Title: Protein content of human iPSC-derived neurons 24 hours after low-dose herpes simplex virus 1 infection (rows 1–559 of 8398)

Neurons were made from human KOLF2.1J induced pluripotent stem cells by doxycycline-induced NGN2 expression over 21 days. They were exposed for two hours to herpes simplex virus 1 (strain F, grown in Vero monkey kidney cells) at a multiplicity of infection of 0.1 and collected one day later. HSV-1 is a neurotropic alphaherpesvirus that can either replicate lytically or establish latency in neurons.

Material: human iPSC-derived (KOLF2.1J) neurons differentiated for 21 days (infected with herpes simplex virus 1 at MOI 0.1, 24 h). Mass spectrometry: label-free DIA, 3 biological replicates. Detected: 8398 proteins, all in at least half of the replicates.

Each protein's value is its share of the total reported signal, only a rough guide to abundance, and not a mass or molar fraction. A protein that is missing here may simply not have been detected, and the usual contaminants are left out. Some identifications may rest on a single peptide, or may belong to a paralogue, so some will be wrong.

symbol	abundance (%)
TUBA3C/TUBA3D/TUBA1A/…	7.1
H2BC5/H2BC17/H2BC11/…	4.3
TUBB4B/TUBB4A/TUBB	4.2
TUBB3/TUBB6	4
TUBA1A/TUBAL3/TUBA1B/…	3.1
H4C1	2.9
H2AJ/H2AX/H2AC12/…	2.9
ACTBL2/ACTC1/ACTB/…	1.9
H2AZ2/H2AZ1	1.8
TUBB	0.89
TUBB2A/TUBB2B	0.69
INA	0.64
TUBB6	0.64
EEF1A2	0.63
CRMP1	0.54
PPIA	0.5
GAPDH	0.43
DPYSL2	0.43
H1-3/H1-4/H1-2	0.39
HSPA8/HSPA2	0.39
HSP90AA2P/HSP90AB1/HSP90AB2P/…	0.37
YWHAE	0.36
EEF1A1/EEF1A1P5	0.35
MACROH2A2	0.34
HNRNPA2B1	0.33
H3-3A/H3-4/H3C15/…	0.32
MAPT	0.31
NEFM	0.3
PRDX1	0.29
CKB	0.28
PRDX2	0.28
NEFL	0.26
ATP5F1B	0.26
ATP5F1A	0.25
PKM	0.25
DPYSL3	0.25
HNRNPA1	0.25
MACROH2A1	0.24
CFL1/CFL2	0.24
SLC25A31/SLC25A5/SLC25A6/…	0.24
LDHB	0.23
PGK1	0.23
HNRNPK	0.23
IDH2	0.23
PRDX5	0.22
UCHL1	0.22
PFN1	0.21
VIM	0.19
DCX	0.18
GDI2	0.18
ENO1	0.18
MAP1LC3B2/MAP1LC3B/MAP1LC3A	0.18
ENO2	0.17
H1-5	0.17
MAP1B	0.17
PGAM1	0.16
HSP90AA1	0.16
UBA1	0.16
ACOT7	0.16
GNB1/GNB2	0.15
DPYSL5	0.15
CLTC/CLTCL1	0.15
FSCN1	0.15
MDH2	0.15
LDHA	0.15
EEF2	0.15
HNRNPC	0.15
ATP5MG	0.14
EIF4A1	0.14
ATP5MF	0.14
IDH1	0.14
RTN1	0.14
H2BC20P/H2BC19P/H2BC17/…	0.14
GDI1	0.14
RPS9	0.13
MDH1	0.13
DDX39B	0.13
TPI1	0.13
HNRNPD	0.13
MIF	0.13
HNRNPU	0.13
PPP2R1A	0.12
PRDX3	0.12
RPL27A	0.12
PRPH	0.12
ATP1A3	0.11
HSP90B1	0.11
RPL14	0.11
TKT	0.11
RPS16	0.11
RAC3/RAC2/RAC1	0.11
GNAO1	0.11
PAFAH1B3	0.11
SLC25A3	0.11
ATP5F1C	0.11
VAT1	0.1
ATP1B1	0.1
DDX5	0.1
HK1	0.1
PSIP1	0.1
VDAC2	0.099
HNRNPA3	0.099
RPL7	0.098
ARF5	0.097
EEF1G	0.097
DYNC1H1	0.096
STXBP1	0.096
SARS1	0.095
RAN	0.095
KATNAL2	0.095
ATP5PO	0.095
CRABP1	0.094
PYGM/PYGL/PYGB	0.093
CCT8	0.093
PHGDH	0.092
PHB2	0.091
ARF4	0.091
PARK7	0.091
RPS18	0.091
RPL4	0.091
CAND1	0.09
UBA52/RPS27A/UBB/…	0.09
HSPD1	0.089
CCT3	0.089
RPS10/RPS10P5	0.089
HNRNPR	0.089
RAB1A/RAB1B	0.088
RAB10	0.088
VDAC3	0.087
RAB6A	0.087
VDAC1	0.087
PDIA3	0.086
RPS13	0.086
TCP1	0.086
RPL27	0.086
ACLY	0.085
RPL13	0.085
GPI	0.084
GSTP1	0.084
PFN2	0.084
CS	0.083
PPIB	0.083
VCP	0.082
NCAM1	0.082
SRSF1	0.081
PGD	0.081
CLIC1	0.081
INS/INS-IGF2	0.08
HSPE1	0.08
MATR3	0.08
IGF2BP1	0.08
RBP1	0.079
MT-CO2	0.078
FASN	0.078
H1-0	0.078
RAB7A	0.077
RPS15A	0.077
YWHAG	0.077
DPYSL4	0.077
CCT5	0.076
PTGES3	0.076
TUBAL3	0.076
KPNB1	0.076
EDIL3	0.075
HSPA5	0.075
RAB2A/RAB2B	0.075
TUFM	0.075
HNRNPH1	0.074
STRBP	0.074
RPS25	0.073
GOT2	0.073
RAB5C	0.072
CTSD	0.072
HYOU1	0.071
RPS4X/RPS4Y2	0.071
CCT4	0.071
GANAB	0.071
VAT1L	0.07
NME2/NME2P1	0.07
PEBP1	0.07
KIF5B/KIF5A/KIF5C	0.07
SLC25A6/SLC25A4	0.07
PCBP2	0.069
ARPC4	0.068
NIPSNAP1	0.068
NSF	0.067
RPS7	0.067
XRCC5	0.067
ACAT2	0.067
XRCC6	0.067
NPM1	0.066
SNRPE	0.066
YWHAZ	0.066
DNM2/DNM3	0.066
CCT6A	0.066
CCT2	0.065
ALDOA	0.065
PRDX6	0.065
AKR1A1	0.064
USP5	0.064
RPL30	0.064
RTN4	0.063
DHX9	0.063
AK1	0.063
RAB11A/RAB11B	0.063
HSPA9	0.063
DCLK1	0.062
SNRPD3	0.062
ACTC1/ACTA2/ACTA1/…	0.062
AKR1B1	0.062
STIP1	0.062
RUFY3	0.061
DNM1	0.061
PLD3	0.061
CAP1	0.061
NPEPPS/NPEPPSL1	0.06
ILF2	0.06
HSPA4	0.059
AHCY	0.059
YWHAQ	0.059
WDR1	0.059
CYB5R3	0.059
RPL6	0.059
PFKM	0.058
PDIA6	0.058
RPS3	0.058
SRSF7	0.058
SEPTIN11/SEPTIN8/SEPTIN6	0.058
ATP6V1B2	0.057
CKMT1A	0.057
TUBB4A	0.057
CYCS	0.056
ELAVL4	0.056
KIF20B	0.056
RPL24	0.055
PPP2CB/PPP2CA	0.055
NAPB	0.054
ACTR2	0.054
ADD2	0.054
PAFAH1B2	0.053
PRKAR2B	0.053
RPL7A	0.053
TRAP1	0.053
EIF5A2/EIF5A/EIF5AL1	0.053
PRKACB/PRKACA	0.053
CNTN1	0.052
SEPTIN7	0.052
CANX	0.052
KHDRBS1	0.052
HP1BP3	0.052
CORO1C	0.051
RPS8	0.051
PHB1	0.051
PSMB2	0.051
SYT2/SYT1/SYT5	0.051
ATP6V1A	0.051
CAPZA2	0.051
RPL23	0.051
RPL22	0.051
CCT7	0.05
HNRNPM	0.05
MAP2	0.05
RPS2	0.05
MYO5A	0.05
ACO2	0.05
USP14	0.049
ALDH7A1	0.049
RPS3A	0.049
CTBP1/CTBP2	0.049
DSTN	0.049
RPLP0	0.049
DLST	0.049
CNDP2	0.049
MAPRE1	0.049
MTCH2	0.048
RACK1	0.048
HACD3	0.048
PABPC1/PABPC1L	0.048
SFPQ	0.048
RPL18	0.048
PPP1CA/PPP1CB/PPP1CC	0.047
TOP2B	0.047
UBE2N	0.047
SERPINB9	0.046
SEPTIN3	0.046
HSD17B10	0.046
ATP5PB	0.046
MAPRE3	0.046
UBE2V2	0.046
MSN	0.046
NCL	0.046
RPL21	0.046
MYH10/MYH14	0.046
RAP1B/RAP1A	0.045
ARHGDIA	0.045
ARPC2	0.045
FUS	0.045
EPB41L1/EPB41L3/EPB41	0.045
RPSA	0.045
GLOD4	0.045
GLO1	0.045
RAB14	0.045
RPL15	0.044
RTN3	0.044
SEPTIN5	0.044
PSMA1	0.044
TRIM28	0.044
ST13P5/ST13	0.044
SCRN1	0.044
RPS24	0.044
ADH5	0.044
RHOA/RHOC/RHOB	0.044
HNRNPA0	0.044
RPL3	0.044
ANXA2P2/ANXA2	0.044
PSMC1	0.044
NONO	0.044
SYNCRIP	0.043
RALY	0.043
RALB/RALA	0.043
GARS1	0.043
FAU	0.043
THY1	0.043
HNRNPDL	0.043
PSMC3	0.043
KLC1/KLC2	0.043
RAB3D/RAB3B/RAB3C	0.043
L1CAM	0.043
RPL38	0.043
PSMA7	0.042
PSMD2	0.042
SUB1	0.042
TMEM35A	0.042
RPL10A	0.042
DDX17	0.042
ATP6V1E1	0.041
ACTR3	0.041
HNRNPL	0.041
CYRIB	0.041
RPS26P11/RPS26	0.041
BLMH	0.041
STMN1	0.041
MYEF2	0.041
GOT1	0.041
NANS	0.041
CDC42	0.041
APEX1	0.04
SHMT2	0.04
TAGLN3	0.04
COX7A2	0.04
PRXL2A	0.04
SRSF3	0.04
ARF3/ARF1	0.04
HMGA1	0.04
RPL36	0.039
ARL3	0.039
AP2A2/AP2A1	0.039
SRSF2	0.039
RARS1	0.039
RPL9	0.038
HSPA12A	0.038
CMPK1	0.038
RPS20	0.038
MAPRE2	0.038
DBN1	0.038
ANXA5	0.038
COPA	0.038
TMEM97	0.037
DDOST	0.037
PSAT1	0.037
FABP5	0.037
MGST3	0.037
ARPC3	0.037
SLC25A11	0.037
EIF4A3	0.037
PGM2L1	0.037
VPS35	0.036
AP2S1	0.036
HSDL1	0.036
PSMA4	0.036
GLRX3	0.036
RPL13AP3/RPL13A	0.036
GDAP1L1	0.036
PSMC2	0.036
GLUD1/GLUD2	0.036
HMGB1/HMGB1P1	0.036
HNRNPUL2	0.036
GPC2	0.036
LMNB1	0.036
CARS1	0.035
LRRK1	0.035
PRKDC	0.035
ARL6IP5	0.035
AP2M1	0.035
ESD	0.035
ALDH1A2/ALDH2	0.035
ATP6V0D1	0.035
OLA1	0.035
PPA1	0.035
PSMA6	0.035
ACADM	0.034
CASP6	0.034
BCAT1	0.034
DDAH1	0.034
RPL17	0.034
RPS5	0.034
DHCR24	0.034
DYNLL1/DYNLL2	0.034
IMPA1	0.034
RPS28	0.034
NSDHL	0.034
RBMX/RBMXL1	0.034
FH	0.034
ISYNA1	0.033
TMED10	0.033
LIN28A	0.033
PRMT1	0.033
ATAT1	0.033
C1QBP	0.033
GNAQ	0.033
ALCAM	0.033
PDHA1/PDHA2	0.033
PCMT1	0.033
RPS11	0.033
CALM3/CALM1/CALM2	0.033
ACAT1	0.033
DDAH2	0.033
DARS1	0.033
COTL1	0.033
MARS1	0.033
CRABP2	0.033
ARL8A	0.033
PGLS	0.032
CPNE1	0.032
AKR1C2/AKR1C1	0.032
ETFA	0.032
CXADR	0.032
DNM1L	0.032
PAFAH1B1	0.032
PSMC6	0.032
OXSR1	0.032
FKBP3	0.032
SLC3A2	0.032
RPL12	0.032
MAP6	0.032
HAGH	0.032
PSMC5	0.032
SPTBN1	0.032
RPL23A	0.032
SAR1B	0.032
IPO5	0.032
PSMD11	0.032
SYP	0.031
RPL35	0.031
RPL34	0.031
HNRNPAB	0.031
ACTR1A	0.031
YWHAH	0.031
ELAVL1	0.031
RPN1	0.031
AP1B1/AP2B1	0.03
CTSB	0.03
YARS1	0.03
CKAP4	0.03
SNRPD2	0.03
NAP1L1	0.03
ATP5ME	0.03
FARSB	0.03
TRIM2	0.03
PSMC4	0.03
RTCB	0.03
PPP1R7	0.029
NRAS/HRAS	0.029
ATP6V1H	0.029
PTPA	0.029
RUVBL1	0.029
AASDHPPT	0.029
GET3	0.029
SNRPG/SNRPGP15	0.029
CAPZA1	0.029
ARL8B	0.029
CALR	0.029
CBX5	0.029
SLC25A24	0.028
WARS1	0.028
PPA2	0.028
SRSF4/SRSF6	0.028
IARS1	0.028
PRAF2	0.028
CAT	0.028
DYNC1LI1	0.028
SUCLA2	0.028
SRP14	0.028
RPL32	0.028
OTUB1	0.028
ATIC	0.028
CAPZB	0.028
RAB3A	0.028
SNRNP70	0.028
AKR1E2	0.028
NOP58	0.028
PSMA3	0.028
HDGFL3/HDGFL2	0.028
ADD1	0.028
ACP1	0.028
RUVBL2	0.028
RPL18A	0.028
FBLL1	0.028
SERPINH1	0.027
SSB	0.027
CSE1L	0.027
TNPO1	0.027
EIF4A2	0.027
CORO1B	0.027
LRRC47	0.027
VARS1	0.027
RPL26/RPL26L1	0.027
COX4I1	0.027
P4HB	0.027
CTPS1/CTPS2	0.027
NUTF2	0.027
FDPS	0.027
PCBP1	0.026
U2AF2	0.026
KIF2A	0.026
HNRNPH3	0.026
ECHS1	0.026
ACTN4	0.026
GNAI2	0.026
APMAP	0.026
IGF2BP3	0.026
RPS6	0.026
ATP6V0A1	0.026
SURF4	0.026
GNAS	0.026
ELAVL2	0.026
FKBP4	0.026
TBCB	0.026
UBE2I	0.026
TRA2B	0.025
TALDO1	0.025
SNAP91	0.025
LRPPRC	0.025
MAPK8	0.025
ARPC1A	0.025
NDUFS3	0.025
PSMD12	0.025
DHX15	0.025
RAB33B	0.025
HADHA	0.025
RPL10L/RPL10	0.025
ANK2	0.025
SND1	0.025
RPL8	0.025
DDX1	0.025
NARS1	0.025
LRRC59	0.025
RPL31	0.025
RPS23	0.025

Core histones rank very high alongside tubulins and actin, and the macroH2A variants are also prominent. Neuronal markers such as alpha-internexin, neurofilaments, tau and doublecortin are still readily detected.